Homo sapiens NABP2 SOSS complex subunit B1

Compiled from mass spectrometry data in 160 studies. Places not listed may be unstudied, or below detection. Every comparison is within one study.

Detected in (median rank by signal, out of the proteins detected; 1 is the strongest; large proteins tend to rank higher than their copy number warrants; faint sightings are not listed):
• OCI cells  no. 1300 of 2900 (1 study)
• iPSC-derived macrophages  no. 2800 of 9100 (1 study)
• pericytes (Homo sapiens with Severe acute respiratory syndrome coronavirus 2)  no. 2500 of 6500 (1 study)
• pericytes (Homo sapiens with Human immunodeficiency virus 1 with Severe acute respiratory syndrome coronavirus 2)  no. 2500 of 6500 (1 study)
• pericytes  no. 2500 of 6500 (1 study)
• 22Rv1 cells  no. 2700 of 6700 (3 studies, 2500 to 3500)
• SK-N-BE(2) cells  no. 2700 of 6000 (1 study)
• SUM159PT cells  no. 3100 of 7200 (1 study)
• SEM cells  no. 3400 of 8100 (1 study)
• OPM-2 cells  no. 3400 of 8100 (1 study)
• KM12L4a cells  no. 2900 of 5600 (1 study)
• CD4+ T cells  no. 3400 of 7700 (2 studies)
• SK-N-BE(2)-C cells  no. 2600 of 4700 (1 study)
• MCF7 cells  no. 3200 of 6700 (4 studies, 1800 to 5100)
• Merkel cell carcinoma xenograft tumor (Homo sapiens with Mus musculus)  no. 4100 of 11000 (1 study)
• mammary epithelial and breast cancer cell lines  no. 2600 of 4300 (1 study)
• AC16 cells (Homo sapiens with Severe acute respiratory syndrome coronavirus 2)  no. 2700 of 4400 (1 study)
• LX-2 cells  no. 3500 of 7300 (2 studies, 2800 to 4100)
• Ramos cells  no. 2700 of 4300 (2 studies, 2600 to 2800)
• lung adenocarcinoma cells  no. 3400 of 7100 (2 studies, 3300 to 3500)
• PSN1 cells  no. 3900 of 8900 (1 study)
• LP-1 cells  no. 3800 of 8100 (1 study)
• UM-UC-3 cells  no. 3000 of 5200 (1 study)
• SW620 cells  no. 3800 of 7900 (1 study)
• A375 cells  no. 4000 of 9000 (1 study)
• MM.1S cells  no. 3400 of 6200 (4 studies, 1900 to 5600)
• prostate cancer cells  no. 4200 of 9600 (1 study)
• LUHMES cells  no. 3000 of 4700 (2 studies, 2200 to 3800)
• Hs 578T cells  no. 3300 of 5600 (2 studies, 3000 to 3600)
• HEL cells  no. 3300 of 5500 (1 study)
• CD34+ hematopoietic stem/progenitor cells  no. 3700 of 7000 (1 study)
• SW1463 cells  no. 4100 of 8600 (1 study)
• HUVEC-CS cells  no. 3400 of 5900 (1 study)
• NCI-H660 cells  no. 4300 of 9500 (1 study)
• U1 cells (Homo sapiens with Human immunodeficiency virus 1)  no. 3600 of 6400 (1 study)
• QBI-293 cells  no. 3700 of 7000 (1 study)
• RCC4 cells  no. 3600 of 6300 (1 study)
• melanoma cells  no. 3900 of 7400 (1 study)
• NCI-H292 cells  no. 3500 of 6000 (1 study)
• MD55A3 cells  no. 4000 of 7700 (1 study)
• T47D cells  no. 3200 of 4800 (1 study)
• SNU-C5 cells (Homo sapiens with Escherichia coli)  no. 4400 of 9100 (1 study)
• SNU-C5 cells  no. 4100 of 8000 (1 study)
• Caco-2 cells  no. 4000 of 7400 (1 study)
• Caco-2 cells (Homo sapiens with Severe acute respiratory syndrome coronavirus 2)  no. 4000 of 7400 (1 study)
• Huh7 cells (Homo sapiens with Severe acute respiratory syndrome coronavirus 2)  no. 4100 of 7600 (1 study)
• trophectoderm-like cells  no. 4400 of 8600 (1 study)
• 293T cells (Homo sapiens with Severe acute respiratory syndrome coronavirus 2)  no. 4100 of 7600 (1 study)
• A2780 cells  no. 4100 of 7600 (2 studies, 3100 to 5100)
• 293T cells  no. 4100 of 7600 (1 study)
• HaCaT cells (Homo sapiens with Human alphaherpesvirus 1)  no. 3600 of 5800 (1 study)
• HEK293T cells  no. 3800 of 6400 (9 studies, middle half 3200 to 4100)
• HEK293 cells  no. 4100 of 7400 (10 studies, middle half 3300 to 4800)
• Calu-3 cells  no. 4100 of 7400 (1 study)
• K562 cells  no. 4100 of 7300 (5 studies, 3000 to 5600)
• HaCaT cells  no. 3700 of 5800 (1 study)
• T-ALL cells  no. 4200 of 7500 (1 study)
• CD4+ CAR-T cells  no. 3500 of 5100 (1 study)
• LNCaP cells  no. 4200 of 7700 (2 studies, 3400 to 5100)
• Huh7 cells  no. 4100 of 7300 (4 studies, 3700 to 4600)
• U937 cells  no. 4000 of 6800 (2 studies, 3200 to 4900)
• lymphoma cell lines  no. 4700 of 9100 (1 study)
• SW480 cells  no. 4400 of 7900 (3 studies, 3800 to 5000)
• mesenchymal stem cells  no. 4300 of 7500 (1 study)
• Calu-3 cells (Homo sapiens with Severe acute respiratory syndrome coronavirus 2)  no. 4200 of 7400 (1 study)
• A-498 cells  no. 4200 of 7400 (1 study)
• A549-ACE2 cells (Homo sapiens with Severe acute respiratory syndrome coronavirus 2)  no. 3500 of 5200 (1 study)
• A549 cells  no. 4200 of 7300 (5 studies, 4000 to 6500)
• Jurkat cells  no. 4100 of 6800 (5 studies, 1100 to 5900)
• peripheral blood leukemia cells  no. 3800 of 5800 (1 study)
• HMC3 cells  no. 4500 of 8100 (2 studies, 3700 to 5300)
• MelJuSo cells  no. 4100 of 6700 (1 study)
• MIA PaCa-2 cells  no. 4700 of 8600 (1 study)
• MDA-MB-231 cells  no. 4900 of 9300 (3 studies, 3200 to 6500)
• HCT116 cells  no. 4500 of 7700 (4 studies, 4300 to 4800)
• K029A cells  no. 4100 of 6300 (1 study)
• thoracic aorta  no. 4300 of 6800 (1 study)
• Ishikawa cells  no. 4300 of 6800 (1 study)
• PANC-1 cells  no. 4700 of 7800 (3 studies, 3300 to 5100)
• A673 cells  no. 4200 of 6300 (1 study)
• BT-474 cells  no. 4800 of 8000 (2 studies, 3300 to 6300)
• embryonic stem cells  no. 5100 of 9000 (3 studies, 4600 to 5400)
• PC-3 cells  no. 4700 of 7600 (3 studies, 4200 to 6300)
• A549 cells (Homo sapiens with Simian adenovirus Y25 with Severe acute respiratory syndrome coronavirus 2)  no. 4300 of 6400 (1 study)
• ovarian tumor  no. 4900 of 8100 (2 studies, 4000 to 5800)
• SH-SY5Y cells  no. 5000 of 8400 (6 studies, 4100 to 6400)
• DLD-1 cells  no. 5100 of 8900 (3 studies, 4000 to 6500)
• HAP1 cells  no. 4700 of 7400 (4 studies, 2300 to 5900)
• Huh7 cells (Homo sapiens with MERS coronavirus)  no. 4500 of 6900 (1 study)
• SU.86.86 cells  no. 4800 of 7900 (1 study)
• embryoid bodies  no. 5300 of 9500 (1 study)
• colorectal tumor  no. 5500 of 10000 (1 study)
• cardiac organoids  no. 4400 of 6600 (1 study)
• gastric cancer cell lines  no. 4700 of 7500 (1 study)
• NALM-6 cells  no. 5100 of 8100 (1 study)
• induced pluripotent stem cells  no. 5100 of 8000 (6 studies, 4300 to 6600)
• urothelial cells  no. 4900 of 7500 (1 study)
• urothelial cells (Homo sapiens with BK polyomavirus)  no. 4900 of 7500 (1 study)
• aortic endothelial cells  no. 5300 of 8600 (1 study)
• brain endothelial cells  no. 5400 of 8500 (1 study)
• iPSC-derived astrocytes (Homo sapiens with JC polyomavirus)  no. 5100 of 7600 (1 study)
• BT-549 cells  no. 5100 of 7500 (1 study)
• HUVEC  no. 5500 of 8500 (1 study)
• renal proximal tubular epithelial cells (Homo sapiens with BK polyomavirus)  no. 5300 of 7500 (1 study)
• H441 cells  no. 5300 of 7600 (1 study)
• A549 cells (Homo sapiens with Influenza A virus)  no. 5700 of 8600 (1 study)
• cardiac endothelial cells  no. 5700 of 8400 (1 study)
• lung endothelial cells  no. 5800 of 8500 (1 study)
• lentoid bodies  no. 6000 of 8700 (1 study)
• D283 Med cells  no. 6700 of 9600 (1 study)

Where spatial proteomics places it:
• nucleus  NCI-H1568 cells, NCI-H2009 cells, Flp-In 293 cells, HEK293 cells
• nucleosol  HCC827 cells, MCF7 cells, NCI-H322 cells

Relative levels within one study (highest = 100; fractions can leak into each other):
• T47D cells 100, MCF7 cells 81, CAL-51 cells 63, SUM149PT cells 56, down to HCC1143 cells 42
• HCC1599 cells 100, HCC2157 cells 80, MDA-MB-453 cells 74, BT-549 cells 70, down to MDA-MB-231 cells 45

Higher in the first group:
• 22Rv1 prostate cancer cells vs benign RWPE-1 cells, both in MEM — human 22Rv1 prostate cancer cells vs human RWPE-1 benign prostate epithelial cells — 2.1x (n=3)
• EBV infection (4 days) vs uninfected — primary B cells isolated from human peripheral blood and cultured — 1.4x (n=3)
• EBV infection (7 days) vs uninfected — primary B cells isolated from human peripheral blood and cultured — 1.4x (n=3)
• late basophilic stage vs proerythroblast/early basophilic stage — FACS-sorted erythroid cells from in vitro differentiation of human CD34+ hematopoietic stem and progenitor cells — 9.4x (n=4)
• MG132 vs DMSO in cysteine-free medium — human HEK293T cells — 2.4x (n=4)
• iPSC 201B7 vs parental dermal fibroblasts — human induced pluripotent stem cells 201B7 vs human dermal fibroblasts HDF1388 in culture — 1.9x (n=3)
• day 7 of differentiation vs day 0 iPSCs — human Ff-I01 iPSCs differentiated into hepatocyte-like cells in 2D culture — 1.4x (n=3)
• MALAT1 knockdown vs negative control — human LM3 hepatocellular carcinoma cells — quantified only in MALAT1 knockdown (n=3)

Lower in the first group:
• tazemetostat vs DMSO, wild-type HIV-1 infection — human CD4+ T cells infected in vitro with wild-type HIV-1 — 1.5x (n=6)
• replicative senescence vs proliferative cells — human IMR90 lung fibroblasts — 1.5x (n=4)
• Ngn2-induced neurons (18 days) vs hiPSCs — human hiPSC-derived Ngn2-induced neurons vs human hiPSCs — 6.9x (n=2)
• co-culture with neural progenitor cells vs spheroids alone — human MCF-7 breast cancer cells FACS-sorted from 3D spheroids — 1.3x (n=4)
• compound T (48 h) vs DMSO — human NCI-H660 cells — 1.6x (n=3)
• wheldone (1 µM, 24 h) vs DMSO — human OV231 ovarian cancer cells — 1.5x (n=3)
• day 8 vs day 0 of neuronal induction, 2D culture — human ReNcell neural stem cells differentiated into neurons — 1.5x (n=2)
• day 18 vs day 0 of neuronal induction, 2D culture — human ReNcell neural stem cells differentiated into neurons — 1.9x (n=2)
• 10 µM TBBPA vs DMSO (8 days) — in vitro differentiated human SGBS adipocytes — 2.3x (n=4)
• hypoxia vs normoxia, both at pH 7.4 — human SW1222 colorectal cancer cells — 1.5x (n=3)

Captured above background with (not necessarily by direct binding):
• IQGAP3 promoter region 1 DNA pull-down vs control pull-down — biotinylated DNA pull-downs from nuclear extracts of human glioblastoma stem cells — 12x (n=2)
• IQGAP3 promoter region 2 DNA pull-down vs control pull-down — biotinylated DNA pull-downs from nuclear extracts of human glioblastoma stem cells — 11x (n=2)
• H1.2 pull-down vs empty beads — Strep-Tactin pull-downs from human HEK293T cell lysate — quantified only in H1.2 (n=3)
• VPS72 antibody IP vs GFP antibody IP — native mononucleosome chromatin immunoprecipitates from human HEK293T cells — quantified only in VPS72 IP (n=2)
• StcE E447D pull-down vs unenriched lysate — StcE E447D mucin pull-downs from human SK-BR-3 breast cancer cell lysate vs human SK-BR-3 breast cancer cell lysate — 13x (n=3)

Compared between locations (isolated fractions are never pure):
• nucleus vs cytosol, resting cells — Homo sapiens CD4+ T cells — 11x higher (n=3)
• PC3 vs 22RV1 cells, both vehicle controls in full medium — Homo sapiens — 4.6x lower (n=2)